## Mus musculus Trim27 (Zinc finger protein RFP) [Q62158]

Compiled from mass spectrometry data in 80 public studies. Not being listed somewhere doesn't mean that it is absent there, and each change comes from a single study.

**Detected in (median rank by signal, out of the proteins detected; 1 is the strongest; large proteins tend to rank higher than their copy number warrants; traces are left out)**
• pre-B cells; #470 of 3100 (1 study)
• mini-oocytes; #1200 of 6000 (1 study)
• round spermatids; #2200 of 6100 (2 studies, 2100 to 2300)
• E0771 cells; #2500 of 6000 (1 study)
• CGR8 cells; #2600 of 6000 (1 study)
• testis; #2900 of 7200 (5 studies, 2500 to 5400)
• embryonic stem cells; #2900 of 5600 (13 studies, middle half 2600 to 2900)
• activated CD4+ T cells; #2700 of 4800 (1 study)
• full-grown oocytes; #2500 of 4200 (1 study)
• immortalized macrophages; #2900 of 4900 (1 study)
• spermatocytes; #3500 of 7000 (1 study)
• MIN6 cells; #3900 of 8300 (1 study)
• naive CD4+ T cells; #2900 of 4500 (1 study)
• spermatogonia; #3700 of 7300 (1 study)
• gastruloids; #3100 of 5000 (1 study)
• pluripotent stem cells; #3700 of 7000 (1 study)
• head; #3400 of 5800 (1 study)
• Th2 cells; #3800 of 7200 (2 studies, 3100 to 4400)
• brain endothelial cells; #3500 of 5500 (1 study)
• embryo; #3500 of 5700 (1 study)
• activated B cells; #4200 of 7800 (2 studies, 4000 to 4300)
• CD8+ T cells; #4000 of 6800 (6 studies, 3300 to 4700)
• cortical neurons; #3900 of 6600 (2 studies, 2100 to 5700)
• ML-1 cells; #4100 of 7000 (1 study)
• LM3 cells; #3700 of 5800 (1 study)
• somites; #4300 of 7500 (1 study)
• B cells; #4400 of 7500 (1 study)
• hepatoma cells; #4700 of 8600 (1 study)
• posterior presomitic mesoderm; #4400 of 7400 (1 study)
• brain; #3900 of 5800 (1 study)
• Ba/F3 cells; #3900 of 5700 (1 study)
• T cells; #4400 of 6800 (2 studies, 3500 to 5200)
• anterior presomitic mesoderm; #4600 of 7500 (1 study)
• primary myoblasts; #4100 of 6000 (1 study)
• cytotoxic T cells; #4400 of 6700 (2 studies, 4300 to 4500)
• blood progenitor cells; #5000 of 8300 (1 study)
• muscle stem cells; #4500 of 6900 (1 study)
• embryonic fibroblasts; #4900 of 8000 (4 studies, 4300 to 5000)
• IMG microglial cells; #5700 of 8300 (1 study)

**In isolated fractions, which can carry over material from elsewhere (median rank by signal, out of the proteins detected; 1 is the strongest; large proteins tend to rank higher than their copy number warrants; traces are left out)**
• embryonic stem cells, mitotic chromosomes; #820 of 3100 (1 study)
• pluripotent stem cells, chromatin; #1200 of 5600 (1 study)

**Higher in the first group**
• mouse oocytes and preimplantation embryos | 8-cell embryo vs 4-cell embryo | quantified only in 8-cell (n=3)
• primary B cells from mouse lymph nodes, activated in culture | LPS + IL-4 stimulation vs naive | 6.2× (n=3)
• primary B cells from mouse lymph nodes | activated vs naive | 3.4× (n=3)
• CD19+ B cells sorted from lymph nodes of adult C57BL/6 mice | LPS and IL-4 (24 h) vs naive | 4.3× (n=3)
• splenic CD23+ B cells from mice, purified and stimulated in vitro | TLR9 ligand added vs none, in wild-type B cells stimulated with anti-IgM and anti-CD40 | 1.4× (n=4)
• splenic CD23+ B cells from mice, purified and stimulated in vitro | TLR9 ligand added vs none, in Rock1 knockout B cells stimulated with anti-IgM and anti-CD40 | 1.4× (n=4)
• B cells purified from lymph nodes of adult C57BL/6 mice | anti-CD40 + IL-4 (40 h) vs naive | 3.8× (n=3)
• B cells purified from lymph nodes of adult C57BL/6 mice | anti-IgM (40 h) vs naive | 2.3× (n=3)
• B cells purified from lymph nodes of adult C57BL/6 mice | anti-IgM + anti-CD40 (40 h) vs naive | 3.8× (n=3)
• B cells purified from lymph nodes of adult C57BL/6 mice | anti-IgM + anti-CD40 + IL-4 (40 h) vs naive | 5.5× (n=3)
• B cells purified from lymph nodes of adult C57BL/6 mice | anti-IgM + IL-4 (40 h) vs naive | 4.3× (n=3)
• CD8+ T cells from wild-type mice | CD3/CD28 stimulation for 48 h vs not stimulated, Foxk1 knockout | 2× (n=4)
• EpCAM+ colonic epithelial cells sorted from distal colon of C57BL/6 mice | wild-type C. rodentium-attached cells (6 dpi) vs uninfected | 1.4× (n=3)
• EpCAM+ colonic epithelial cells sorted from distal colon of C57BL/6 mice | CRM12 C. rodentium-attached cells (6 dpi) vs uninfected | 1.5× (n=3)
• mouse embryonic fibroblasts and early iPSC colonies during reprogramming with Yamanaka factors | CYLD-deficient vs wild-type, day 4 of reprogramming | 1.8× (n=3)
• mouse E14Tg2a embryonic stem cells | serum/LIF steady state vs 2iL ground state | 1.8× (n=3)
• mouse E14Tg2a embryonic stem cells | epiblast-like stem cells (72 h) vs 2iL ground state | 2.6× (n=3)
• mouse E14Tg2a embryonic stem cells | 2iL to serum/LIF for 1 day vs 2iL | 2.5× (n=3)
• mouse E14Tg2a embryonic stem cells | 2iL to serum/LIF for 3 days vs 2iL | 2.4× (n=3)
• mouse kidney medullary (KM) cells | ethanol vs untreated, in wild-type cells | quantified only in WT EtOH (n=3)
• oocyte-like cells (mini-oocytes) induced in culture from mouse embryonic stem cells vs fully grown oocytes collected from ovaries of mice | 4F mini-oocytes (day 21) vs in vivo fully grown oocytes | 5.6× (n=3)
• oocyte-like cells (mini-oocytes) induced in culture from mouse embryonic stem cells vs fully grown oocytes collected from ovaries of mice | 8F mini-oocytes (day 21) vs in vivo fully grown oocytes | 4.4× (n=3)
• pancreas of mice | Navitoclax vs vehicle in cerulein-induced acute pancreatitis | quantified only in AP + Navitoclax (n=6)
• sorted male germ cells from mouse testis | round spermatids vs late diplotene spermatocytes | 2.6× (n=3)
• sorted male germ cells from mouse testis | early pachytene vs zygotene spermatocytes | 1.5× (n=3)

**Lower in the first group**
• subcellular fractions of mouse Ba/F3 cells expressing FLT3-ITD in the juxtamembrane domain | midostaurin (100 nM, 24 h) vs untreated | 4.2× (n=4)
• membrane fraction of bone marrow cells from INR leukemic mice co-cultured with bone marrow endothelial cells | Compound 27 Elovl1 inhibitor (7 days) vs vehicle | 2× (n=3)
• EpCAM+ colonic epithelial cells sorted from distal colon of C57BL/6 mice | C. rodentium-attached vs non-attached cells, wild-type infection at 6 dpi | 1.5× (n=3)
• mouse embryonic fibroblasts with wild-type eIF2α (S/S) | 200 nM halofuginone (5 h) vs untreated, in eIF2α S/S cells | 1.3× (n=2)
• mouse EPP2 pancreatic cancer cells with doxycycline-induced Cas9 | Ctu1 knockout vs control, both with 50 nM rapamycin | 1.6× (n=5)
• mouse EPP2 pancreatic cancer cells with doxycycline-induced Cas9 | Elp3 knockout vs control, both with 50 nM rapamycin | 1.9× (n=5)
• mouse EPP2 pancreatic cancer cells with doxycycline-induced Cas9 | 50 nM rapamycin (40 h) vs DMSO in Ctu1 knockout cells | 1.6× (n=5)
• mouse EPP2 pancreatic cancer cells with doxycycline-induced Cas9 | 50 nM rapamycin (40 h) vs DMSO in Elp3 knockout cells | 1.9× (n=5)
• mouse embryonic stem cell-derived gastruloids | 72 h vs 0 h | 1.6× (n=3)
• mouse embryonic stem cell-derived gastruloids | 96 h vs 0 h | 1.5× (n=3)
• mouse embryonic stem cell-derived gastruloids | 120 h vs 0 h | 1.5× (n=3)
• mouse Hepa1-6 hepatoma cells | 6-AN/Cys@ZIF-8 (24 h) vs untreated | 1.6× (n=4)
• mouse oocytes and preimplantation embryos | late 1-cell embryo vs MII oocyte | quantified only in MII oocyte (n=3)
• allograft tumors of mouse melanoma cells grown in C57BL/6 mice | Ndufs4 knockout vs non-targeting control | 1.4× (n=4)
• pancreatic islets of female mice | beta-cell Vps41 knockout vs floxed control | 3× (n=3)
• spleen of C57BL/6J mice | 4 weeks vs 1 week of age | 1.6× (n=10)
• testes of adult mice | Mov10l1 conditional knockout vs littermate control | 2.6× (n=5)
• testis of six-week-old male C57 mice | NHWD870 (4 mg/kg, 3 weeks) vs untreated | 1.3× (n=3)

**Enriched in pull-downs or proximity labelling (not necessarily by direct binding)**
• streptavidin pull-downs from mouse embryonic stem cells stably expressing BirA* fusion proteins | BirA*-LSD1 pull-down vs BirA*-NLS, retinoic acid for 24 h | 3.1× (n=4)
• anti-GFP pull-downs from nuclear extracts of mouse embryonic stem cells carrying inducible emGFP-RBM15 | emGFP-RBM15 pull-down (doxycycline-induced) vs uninduced control pull-down | 8.4× (n=2)
• anti-FLAG pull-downs from Eif4a2-knockout mouse embryonic stem cells | FLAG-Eif4a2 PTC pull-down vs empty FLAG vector | quantified only in Eif4a2 PTC (n=3)
• anti-KLF5 and control IgG immunoprecipitations from mouse trophoblast stem cells | KLF5 antibody pull-down vs IgG control | quantified only in TSC KLF5 (n=3)

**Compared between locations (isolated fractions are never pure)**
• mouse neural stem cells | nucleus vs whole cell input | 1.6× higher (n=4)
• Mus musculus | outer nuclear layer vs photoreceptor segments, in control mice | 9.9× higher (n=6)
• Mus musculus T-cell blasts | exosomes vs parental cell lysate | quantified only in CD8 exosomes (n=3)